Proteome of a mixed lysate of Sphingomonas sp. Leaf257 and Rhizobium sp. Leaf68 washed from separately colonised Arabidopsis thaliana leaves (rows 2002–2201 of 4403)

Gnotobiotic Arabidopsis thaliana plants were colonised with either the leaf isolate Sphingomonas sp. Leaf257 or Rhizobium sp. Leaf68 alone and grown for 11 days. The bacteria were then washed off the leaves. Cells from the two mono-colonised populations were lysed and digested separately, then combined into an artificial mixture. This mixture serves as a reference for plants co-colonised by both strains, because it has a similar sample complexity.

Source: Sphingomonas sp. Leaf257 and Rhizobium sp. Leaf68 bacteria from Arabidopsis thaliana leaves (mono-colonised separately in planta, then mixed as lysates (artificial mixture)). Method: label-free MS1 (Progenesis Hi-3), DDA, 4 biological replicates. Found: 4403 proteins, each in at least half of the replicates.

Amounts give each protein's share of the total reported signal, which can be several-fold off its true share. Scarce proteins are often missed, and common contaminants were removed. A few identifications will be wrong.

rank,id,name,matched species,abundance (ppm)
2002,1736309.3.peg.494,hypothetical protein,Sphingomonas sp. Leaf257,42
2003,1736309.3.peg.729,"Ubiquinol-cytochrome C reductase, cytochrome B subunit (EC 1.10.2.2)",Sphingomonas sp. Leaf257,42
2004,1736231.3.peg.3345,hypothetical protein,Rhizobium sp. Leaf68,42
2005,1736309.3.peg.1984,"Glutathione S-transferase, omega (EC 2.5.1.18)",Sphingomonas sp. Leaf257,42
2006,1736231.3.peg.4641,N-acetylglutamate kinase (EC 2.7.2.8),Rhizobium sp. Leaf68,41
2007,1736309.3.peg.1495,DNA mismatch repair protein MutS,Sphingomonas sp. Leaf257,41
2008,1736309.3.peg.1669,Transamidase GatB domain protein,Sphingomonas sp. Leaf257,41
2009,1736231.3.peg.3823,Glutamate 5-kinase (EC 2.7.2.11) / RNA-binding C-terminal domain PUA,Rhizobium sp. Leaf68,41
2010,1736309.3.peg.1649,Long-chain-fatty-acid--CoA ligase (EC 6.2.1.3),Sphingomonas sp. Leaf257,41
2011,1736231.3.peg.3420,FMN reductase (NADH) RutF (EC 1.5.1.42),Rhizobium sp. Leaf68,41
2012,1736309.3.peg.3355,3-dehydroquinate synthase (EC 4.2.3.4),Sphingomonas sp. Leaf257,41
2013,1736309.3.peg.1829,Formyltetrahydrofolate deformylase (EC 3.5.1.10),Sphingomonas sp. Leaf257,41
2014,1736231.3.peg.3522,Inosose dehydratase (EC 4.2.1.44),Rhizobium sp. Leaf68,41
2015,1736231.3.peg.2153,tRNA (cytidine(32)/uridine(32)-2'-O)-methyltransferase (EC 2.1.1.200),Rhizobium sp. Leaf68,41
2016,1736231.3.peg.976,"1,4-lactonase (EC 3.1.1.25)",Rhizobium sp. Leaf68,41
2017,1736231.3.peg.557,Murein endolytic transglycosylase MltG,Rhizobium sp. Leaf68,41
2018,1736309.3.peg.1071,"Type I secretion outer membrane protein, TolC family",Sphingomonas sp. Leaf257,41
2019,1736231.3.peg.320,Amino acid regulated cytosolic protein,Rhizobium sp. Leaf68,41
2020,1736309.3.peg.116,Hydroxypyruvate isomerase (EC 5.3.1.22),Sphingomonas sp. Leaf257,41
2021,1736231.3.peg.1975,DNA repair protein RecN,Rhizobium sp. Leaf68,41
2022,1736231.3.peg.110,DNA gyrase subunit A (EC 5.99.1.3),Rhizobium sp. Leaf68,41
2023,1736309.3.peg.1604,,Sphingomonas sp. Leaf257,41
2024,1736231.3.peg.743,hypothetical protein,Rhizobium sp. Leaf68,40
2025,1736309.3.peg.806,Copper resistance protein B,Sphingomonas sp. Leaf257,40
2026,1736231.3.peg.944,LemA protein,Rhizobium sp. Leaf68,40
2027,1736231.3.peg.900,Pyridoxamine 5'-phosphate oxidase (EC 1.4.3.5),Rhizobium sp. Leaf68,40
2028,1736231.3.peg.1422,hypothetical protein,Rhizobium sp. Leaf68,40
2029,1736231.3.peg.2384,hypothetical protein,Rhizobium sp. Leaf68,40
2030,1736231.3.peg.3012,"2,3,4,5-tetrahydropyridine-2,6-dicarboxylate N-succinyltransferase (EC 2.3.1.117)",Rhizobium sp. Leaf68,40
2031,1736231.3.peg.3972,"Aliphatic sulfonate monooxygenase family, FMNH2- or F420-dependent",Rhizobium sp. Leaf68,40
2032,1736309.3.peg.2555,"ABC-type antimicrobial peptide transport system, ATPase component",Sphingomonas sp. Leaf257,40
2033,1736309.3.peg.1031,Glutathione S-transferase family protein,Sphingomonas sp. Leaf257,40
2034,1736309.3.peg.2645,hypothetical protein,Sphingomonas sp. Leaf257,40
2035,1736309.3.peg.2215,"dTDP-4-dehydrorhamnose 3,5-epimerase (EC 5.1.3.13)",Sphingomonas sp. Leaf257,40
2036,1736231.3.peg.3373,Microsomal dipeptidase (EC 3.4.13.19),Rhizobium sp. Leaf68,40
2037,1736231.3.peg.3423,Ureidoglycolate dehydrogenase (EC 1.1.1.154),Rhizobium sp. Leaf68,40
2038,1736309.3.peg.2106,hypothetical protein,Sphingomonas sp. Leaf257,40
2039,1736231.3.peg.913,Acetylspermidine deacetylase (EC 3.5.1.48),Rhizobium sp. Leaf68,40
2040,1736309.3.peg.2510,"Homogentisate 1,2-dioxygenase (EC 1.13.11.5)",Sphingomonas sp. Leaf257,40
2041,1736309.3.peg.3086,NifU domain protein,Sphingomonas sp. Leaf257,40
2042,1736309.3.peg.2176,TonB-dependent receptor,Sphingomonas sp. Leaf257,39
2043,1736309.3.peg.2156,IncF plasmid conjugative transfer DNA-nicking and unwinding protein TraI,Sphingomonas sp. Leaf257,39
2044,1736231.3.peg.953,TPR domain protein,Rhizobium sp. Leaf68,39
2045,1736309.3.peg.3097,Multimodular transpeptidase-transglycosylase (EC 2.4.1.129) (EC 3.4.-.-),Sphingomonas sp. Leaf257,39
2046,1736309.3.peg.1095,hypothetical protein,Sphingomonas sp. Leaf257,39
2047,1736231.3.peg.3863,Precorrin-4 C(11)-methyltransferase (EC 2.1.1.133),Rhizobium sp. Leaf68,39
2048,1736231.3.peg.301,Soluble pyridine nucleotide transhydrogenase (EC 1.6.1.1),Rhizobium sp. Leaf68,39
2049,1736231.3.peg.251,2-polyprenyl-6-methoxyphenol hydroxylase,Rhizobium sp. Leaf68,39
2050,1736231.3.peg.3216,Histidine ammonia-lyase (EC 4.3.1.3),Rhizobium sp. Leaf68,39
2051,1736309.3.peg.3721,Maltodextrin glucosidase (EC 3.2.1.20),Sphingomonas sp. Leaf257,39
2052,1736231.3.peg.1836,Protein secretion chaperonin CsaA,Rhizobium sp. Leaf68,39
2053,1736309.3.peg.1534,hypothetical protein,Sphingomonas sp. Leaf257,39
2054,1736231.3.peg.2472,"Phosphoribosylformylglycinamidine synthase, glutamine amidotransferase subunit (EC 6.3.5.3)",Rhizobium sp. Leaf68,39
2055,1736309.3.peg.3159,hypothetical protein,Sphingomonas sp. Leaf257,39
2056,1736231.3.peg.2910,T6SS component TssM (IcmF/VasK),Rhizobium sp. Leaf68,39
2057,1736309.3.peg.3190,Alanine racemase (EC 5.1.1.1),Sphingomonas sp. Leaf257,39
2058,1736309.3.peg.1960,hypothetical protein,Sphingomonas sp. Leaf257,39
2059,1736309.3.peg.848,tRNA (cytidine(32)/uridine(32)-2'-O)-methyltransferase (EC 2.1.1.200),Sphingomonas sp. Leaf257,39
2060,1736231.3.peg.2048,Alpha-aminoadipate aminotransferase (EC 2.6.1.39) @ Leucine transaminase (EC 2.6.1.6) @ Valine transaminase,Rhizobium sp. Leaf68,39
2061,1736309.3.peg.558,Gene Transfer Agent tail tape measure,Sphingomonas sp. Leaf257,39
2062,1736231.3.peg.2925,VgrG protein,Rhizobium sp. Leaf68,39
2063,1736231.3.peg.1485,hypothetical protein,Rhizobium sp. Leaf68,39
2064,1736309.3.peg.1883,ParA-like protein,Sphingomonas sp. Leaf257,39
2065,1736309.3.peg.1483,hypothetical protein,Sphingomonas sp. Leaf257,39
2066,1736231.3.peg.3178,DNA polymerase I (EC 2.7.7.7),Rhizobium sp. Leaf68,39
2067,1736231.3.peg.3218,Urocanate hydratase (EC 4.2.1.49),Rhizobium sp. Leaf68,39
2068,1736309.3.peg.3158,probable DNA repair exonuclease,Sphingomonas sp. Leaf257,39
2069,1736309.3.peg.3040,Propionyl-CoA carboxylase biotin-containing subunit (EC 6.4.1.3),Sphingomonas sp. Leaf257,39
2070,1736309.3.peg.1485,Decaprenyl diphosphate synthase (EC 2.5.1.91),Sphingomonas sp. Leaf257,39
2071,1736309.3.peg.3972,"Uncharacterized protein, similar to the N-terminal domain of Lon protease",Sphingomonas sp. Leaf257,39
2072,1736309.3.peg.4099,Glutaryl-CoA dehydrogenase (EC 1.3.8.6),Sphingomonas sp. Leaf257,39
2073,1736231.3.peg.3253,"Ferric iron ABC transporter, iron-binding protein",Rhizobium sp. Leaf68,39
2074,1736309.3.peg.3099,hypothetical protein,Sphingomonas sp. Leaf257,38
2075,1736309.3.peg.2820,Lysine decarboxylase family,Sphingomonas sp. Leaf257,38
2076,1736309.3.peg.4247,"Multidomain signal transduction protein including CheB-like methylesterase, CheR-like methyltransferase and BaeS-like histidine kinase",Sphingomonas sp. Leaf257,38
2077,1736231.3.peg.3308,"AAA+ ATPase superfamily protein YifB/ComM, associated with DNA recombination",Rhizobium sp. Leaf68,38
2078,1736309.3.peg.860,Cell division protein BolA,Sphingomonas sp. Leaf257,38
2079,1736231.3.peg.4534,Deoxycytidine triphosphate deaminase (EC 3.5.4.13),Rhizobium sp. Leaf68,38
2080,1736231.3.peg.288,Ribose-5-phosphate isomerase A (EC 5.3.1.6),Rhizobium sp. Leaf68,38
2081,1736309.3.peg.2347,RNase adapter protein RapZ,Sphingomonas sp. Leaf257,38
2082,1736231.3.peg.1616,hypothetical protein,Rhizobium sp. Leaf68,38
2083,1736309.3.peg.969,Magnesium and cobalt transport protein CorA,Sphingomonas sp. Leaf257,38
2084,1736231.3.peg.2582,Superoxide dismutase,Rhizobium sp. Leaf68,38
2085,1736231.3.peg.2979,Short-chain dehydrogenase,Rhizobium sp. Leaf68,38
2086,1736231.3.peg.3191,Sensory box histidine kinase/response regulator,Rhizobium sp. Leaf68,38
2087,1736309.3.peg.2476,"Phosphate ABC transporter, ATP-binding protein PstB (TC 3.A.1.7.1)",Sphingomonas sp. Leaf257,38
2088,1736231.3.peg.3612,Mobile element protein,Rhizobium sp. Leaf68,38
2089,1736231.3.peg.642,"2,4-dihydroxyhept-2-ene-1,7-dioic acid aldolase (EC 4.1.2.52)",Rhizobium sp. Leaf68,38
2090,1736309.3.peg.1681,16S rRNA processing protein RimM,Sphingomonas sp. Leaf257,38
2091,1736309.3.peg.4298,hypothetical protein,Sphingomonas sp. Leaf257,38
2092,1736231.3.peg.96,Sensor kinase,Rhizobium sp. Leaf68,38
2093,1736231.3.peg.3634,Thiazole synthase (EC 2.8.1.10),Rhizobium sp. Leaf68,38
2094,1736231.3.peg.4109,Oxidoreductase,Rhizobium sp. Leaf68,38
2095,1736231.3.peg.729,Biotin synthase (EC 2.8.1.6),Rhizobium sp. Leaf68,37
2096,1736231.3.peg.1432,hypothetical protein,Rhizobium sp. Leaf68,37
2097,1736231.3.peg.1592,Mll3872 protein,Rhizobium sp. Leaf68,37
2098,1736231.3.peg.622,Holo-[acyl-carrier-protein] synthase (EC 2.7.8.7),Rhizobium sp. Leaf68,37
2099,1736309.3.peg.1840,"Thiol peroxidase, Bcp-type (EC 1.11.1.15)",Sphingomonas sp. Leaf257,37
2100,1736309.3.peg.989,Ribosome-binding factor A,Sphingomonas sp. Leaf257,37
2101,1736309.3.peg.321,FIG003620: Proteophosphoglycan precursor,Sphingomonas sp. Leaf257,37
2102,1736231.3.peg.1766,hypothetical protein,Rhizobium sp. Leaf68,37
2103,1736231.3.peg.3101,4-hydroxy-tetrahydrodipicolinate reductase (EC 1.17.1.8),Rhizobium sp. Leaf68,37
2104,1736231.3.peg.3246,"Histidine ABC transporter, substrate-binding protein",Rhizobium sp. Leaf68,37
2105,1736231.3.peg.2058,DnaJ homolog,Rhizobium sp. Leaf68,37
2106,1736309.3.peg.2643,TonB-dependent receptor,Sphingomonas sp. Leaf257,37
2107,1736231.3.peg.1253,Glutamyl-tRNA synthetase (EC 6.1.1.17) @ Glutamyl-tRNA(Gln) synthetase (EC 6.1.1.24),Rhizobium sp. Leaf68,37
2108,1736231.3.peg.1262,Xylulose kinase (EC 2.7.1.17),Rhizobium sp. Leaf68,37
2109,1736309.3.peg.3143,"Ribonucleotide reductase of class Ia (aerobic), beta subunit (EC 1.17.4.1)",Sphingomonas sp. Leaf257,37
2110,1736309.3.peg.3706,hypothetical protein,Sphingomonas sp. Leaf257,37
2111,1736309.3.peg.3396,"Mg/Co/Ni transporter MgtE, CBS domain-containing",Sphingomonas sp. Leaf257,37
2112,1736231.3.peg.3075,Cytochrome O ubiquinol oxidase subunit II (EC 1.10.3.-),Rhizobium sp. Leaf68,37
2113,1736231.3.peg.3261,Possible hydrolase or acyltransferase RutD in novel pyrimidine catabolism pathway,Rhizobium sp. Leaf68,37
2114,1736309.3.peg.3202,2-hydroxymuconic semialdehyde hydrolase (EC 3.7.1.9),Sphingomonas sp. Leaf257,37
2115,1736231.3.peg.4417,Polyphosphate kinase (EC 2.7.4.1),Rhizobium sp. Leaf68,37
2116,1736231.3.peg.2707,Choline-sulfatase (EC 3.1.6.6),Rhizobium sp. Leaf68,37
2117,1736309.3.peg.1227,hypothetical protein,Sphingomonas sp. Leaf257,37
2118,1736309.3.peg.1948,"Phytochrome, two-component sensor histidine kinase (EC 2.7.3.-)",Sphingomonas sp. Leaf257,37
2119,1736231.3.peg.3787,Beta-(1-->2)glucan export ATP-binding/permease protein NdvA (EC 3.6.3.42),Rhizobium sp. Leaf68,37
2120,1736309.3.peg.1762,D-galactose 1-dehydrogenase (EC 1.1.1.48),Sphingomonas sp. Leaf257,37
2121,1736231.3.peg.1591,RNA polymerase sigma factor RpoH,Rhizobium sp. Leaf68,37
2122,1736231.3.peg.3399,Plasmid replication protein RepA,Rhizobium sp. Leaf68,37
2123,1736309.3.peg.884,hypothetical protein,Sphingomonas sp. Leaf257,36
2124,1736231.3.peg.1007,Gfa-like protein,Rhizobium sp. Leaf68,36
2125,1736231.3.peg.851,Possible abortive infection phage resistance protein,Rhizobium sp. Leaf68,36
2126,1736231.3.peg.703,"Two-component transcriptional response regulator SMc02366, LuxR family",Rhizobium sp. Leaf68,36
2127,1736231.3.peg.3387,"Transcriptional regulator, AraC family",Rhizobium sp. Leaf68,36
2128,1736309.3.peg.3765,Organic hydroperoxide resistance protein,Sphingomonas sp. Leaf257,36
2129,1736231.3.peg.1398,Bacteriophage FIG00465642: hypothetical protein,Rhizobium sp. Leaf68,36
2130,1736309.3.peg.366,Phosphomannomutase (EC 5.4.2.8),Sphingomonas sp. Leaf257,36
2131,1736309.3.peg.850,Ribonucleotide reductase transcriptional regulator NrdR,Sphingomonas sp. Leaf257,36
2132,1736231.3.peg.3777,Homoserine O-succinyltransferase (EC 2.3.1.46),Rhizobium sp. Leaf68,36
2133,1736231.3.peg.4262,Putative oxidoreductase,Rhizobium sp. Leaf68,36
2134,1736231.3.peg.3782,(E)-4-hydroxy-3-methylbut-2-enyl-diphosphate synthase (flavodoxin) (EC 1.17.7.3),Rhizobium sp. Leaf68,36
2135,1736231.3.peg.1575,Formyltetrahydrofolate deformylase (EC 3.5.1.10),Rhizobium sp. Leaf68,36
2136,1736309.3.peg.3282,Holliday junction ATP-dependent DNA helicase RuvB (EC 3.6.4.12),Sphingomonas sp. Leaf257,36
2137,1736231.3.peg.3433,Cys-tRNA(Pro) deacylase YbaK,Rhizobium sp. Leaf68,36
2138,1736231.3.peg.3369,"ABC transporter, ATP-binding protein (cluster 5, nickel/peptides/opines)",Rhizobium sp. Leaf68,36
2139,1736309.3.peg.777,DNA ligase (NAD(+)) (EC 6.5.1.2),Sphingomonas sp. Leaf257,36
2140,1736231.3.peg.1850,Msl0146 protein,Rhizobium sp. Leaf68,36
2141,1736231.3.peg.2175,Glycerophosphoryl diester phosphodiesterase (EC 3.1.4.46),Rhizobium sp. Leaf68,36
2142,1736309.3.peg.1400,"Nucleoside 5-triphosphatase RdgB (dHAPTP, dITP, XTP-specific) (EC 3.6.1.66)",Sphingomonas sp. Leaf257,36
2143,1736309.3.peg.1342,"Efflux transport system, outer membrane factor (OMF) lipoprotein",Sphingomonas sp. Leaf257,36
2144,1736231.3.peg.1443,Histidinol-phosphatase [alternative form] (EC 3.1.3.15),Rhizobium sp. Leaf68,36
2145,1736231.3.peg.2677,hypothetical protein,Rhizobium sp. Leaf68,36
2146,1736231.3.peg.1353,Programmed cell death toxin PemK,Rhizobium sp. Leaf68,36
2147,1736309.3.peg.169,"Similar to eukaryotic Peptidyl prolyl 4-hydroxylase, alpha subunit (EC 1.14.11.2)",Sphingomonas sp. Leaf257,36
2148,1736309.3.peg.904,"Ferrochelatase, protoheme ferro-lyase (EC 4.99.1.1)",Sphingomonas sp. Leaf257,36
2149,1736231.3.peg.936,Transcription accessory protein (S1 RNA-binding domain),Rhizobium sp. Leaf68,36
2150,1736309.3.peg.3511,putative phospholipase D family protein,Sphingomonas sp. Leaf257,35
2151,1736309.3.peg.3423,hypothetical protein,Sphingomonas sp. Leaf257,35
2152,1736231.3.peg.1801,"Efflux ABC transporter, permease/ATP-binding protein Atu2242",Rhizobium sp. Leaf68,35
2153,1736231.3.peg.820,Maleylacetoacetate isomerase (EC 5.2.1.2) @ Glutathione S-transferase,Rhizobium sp. Leaf68,35
2154,1736231.3.peg.3951,Dna binding response regulator PrrA (RegA),Rhizobium sp. Leaf68,35
2155,1736309.3.peg.1680,Thioredoxin reductase (EC 1.8.1.9),Sphingomonas sp. Leaf257,35
2156,1736309.3.peg.1875,"UDP-N-acetylmuramoyl-dipeptide--2,6-diaminopimelate ligase (EC 6.3.2.13)",Sphingomonas sp. Leaf257,35
2157,1736309.3.peg.3937,alpha-L-arabinofuranosidase (EC 3.2.1.55),Sphingomonas sp. Leaf257,35
2158,1736231.3.peg.1307,WD40 repeat domain-containing protein,Rhizobium sp. Leaf68,35
2159,1736231.3.peg.4572,hypothetical protein,Rhizobium sp. Leaf68,35
2160,1736309.3.peg.115,putative multi-domain protein,Sphingomonas sp. Leaf257,35
2161,1736309.3.peg.199,Lipopolysaccharide export system permease protein LptF,Sphingomonas sp. Leaf257,35
2162,1736309.3.peg.1687,Signal recognition particle receptor FtsY,Sphingomonas sp. Leaf257,35
2163,1736309.3.peg.119,hypothetical protein,Sphingomonas sp. Leaf257,35
2164,1736231.3.peg.2030,"Oxidoreductase, aldo/keto reductase family",Rhizobium sp. Leaf68,35
2165,1736309.3.peg.2418,Low-affinity inorganic phosphate transporter,Sphingomonas sp. Leaf257,35
2166,1736309.3.peg.516,Luciferase-like monooxygenase YhbW,Sphingomonas sp. Leaf257,35
2167,1736309.3.peg.2435,"Cytochrome oxidase biogenesis protein Surf1, facilitates heme A insertion",Sphingomonas sp. Leaf257,35
2168,1736309.3.peg.1980,"Efflux ABC transporter, permease/ATP-binding protein",Sphingomonas sp. Leaf257,35
2169,1736231.3.peg.4156,"ABC transporter, substrate-binding protein (cluster 1, maltose/g3p/polyamine/iron)",Rhizobium sp. Leaf68,35
2170,1736309.3.peg.2082,hypothetical protein,Sphingomonas sp. Leaf257,35
2171,1736231.3.peg.3815,Hypothetical protein in cluster with mesaconyl-CoA hydratase,Rhizobium sp. Leaf68,35
2172,1736231.3.peg.97,ATP-dependent Clp protease adaptor protein ClpS,Rhizobium sp. Leaf68,35
2173,1736309.3.peg.4242,"Type I secretion outer membrane protein, TolC family",Sphingomonas sp. Leaf257,35
2174,1736309.3.peg.3842,Pterin-4-alpha-carbinolamine dehydratase (EC 4.2.1.96),Sphingomonas sp. Leaf257,34
2175,1736231.3.peg.1510,Addiction module antidote protein,Rhizobium sp. Leaf68,34
2176,1736231.3.peg.3625,FAD-dependent oxidoreductase,Rhizobium sp. Leaf68,34
2177,1736231.3.peg.1360,"Limit dextrin alpha-1,6-maltotetraose-hydrolase (EC 3.2.1.196)",Rhizobium sp. Leaf68,34
2178,1736309.3.peg.862,hypothetical protein,Sphingomonas sp. Leaf257,34
2179,1736231.3.peg.1738,UPF0070 protein YfgM,Rhizobium sp. Leaf68,34
2180,1736309.3.peg.3660,Anthranilate phosphoribosyltransferase (EC 2.4.2.18),Sphingomonas sp. Leaf257,34
2181,1736231.3.peg.1467,"Ferrochelatase, protoheme ferro-lyase (EC 4.99.1.1)",Rhizobium sp. Leaf68,34
2182,1736309.3.peg.2942,hypothetical protein,Sphingomonas sp. Leaf257,34
2183,1736309.3.peg.3654,Peptidase B (EC 3.4.11.23),Sphingomonas sp. Leaf257,34
2184,1736231.3.peg.2958,"ABC transporter, substrate-binding protein (cluster 5, nickel/peptides/opines)",Rhizobium sp. Leaf68,34
2185,1736309.3.peg.593,hypothetical protein,Sphingomonas sp. Leaf257,34
2186,1736231.3.peg.1805,Ubiquinol-cytochrome C reductase iron-sulfur subunit (EC 1.10.2.2),Rhizobium sp. Leaf68,34
2187,1736231.3.peg.2455,Membrane protein involved in aromatic hydrocarbon degradation,Rhizobium sp. Leaf68,34
2188,1736309.3.peg.3807,hypothetical protein,Sphingomonas sp. Leaf257,34
2189,1736309.3.peg.382,Septum formation protein Maf,Sphingomonas sp. Leaf257,34
2190,1736309.3.peg.1879,hypothetical protein,Sphingomonas sp. Leaf257,34
2191,1736231.3.peg.1809,Adenine phosphoribosyltransferase (EC 2.4.2.7),Rhizobium sp. Leaf68,34
2192,1736309.3.peg.986,tRNA pseudouridine(55) synthase (EC 5.4.99.25),Sphingomonas sp. Leaf257,34
2193,1736231.3.peg.2000,hypothetical protein,Rhizobium sp. Leaf68,34
2194,1736309.3.peg.2847,hypothetical protein,Sphingomonas sp. Leaf257,34
2195,1736309.3.peg.1419,LSU rRNA pseudouridine(955/2504/2580) synthase (EC 5.4.99.24),Sphingomonas sp. Leaf257,34
2196,1736309.3.peg.1744,FIG123464: Polysaccharide export protein,Sphingomonas sp. Leaf257,34
2197,1736231.3.peg.1337,hypothetical protein,Rhizobium sp. Leaf68,34
2198,1736231.3.peg.935,Cyclopropane-fatty-acyl-phospholipid synthase (EC 2.1.1.79),Rhizobium sp. Leaf68,33
2199,1736309.3.peg.927,Flagellar motor rotation protein MotA,Sphingomonas sp. Leaf257,33
2200,1736309.3.peg.4156,Cytidylate kinase (EC 2.7.4.25),Sphingomonas sp. Leaf257,33
2201,1736309.3.peg.481,Phenazine biosynthesis protein PhzF like,Sphingomonas sp. Leaf257,33